Oryza sativa Os09g0512900 protein (P0450E05.3-1)

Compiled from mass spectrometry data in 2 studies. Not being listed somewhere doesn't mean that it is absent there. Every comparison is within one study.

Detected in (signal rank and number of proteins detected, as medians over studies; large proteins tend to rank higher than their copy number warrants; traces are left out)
• seed	#1300 of 6000 (1 study)
• leaf	#3100 of 7700 (2 studies, 2600 to 3600)

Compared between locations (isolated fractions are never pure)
• seed vs leaf [Oryza sativa]: 2.5× higher (n=3)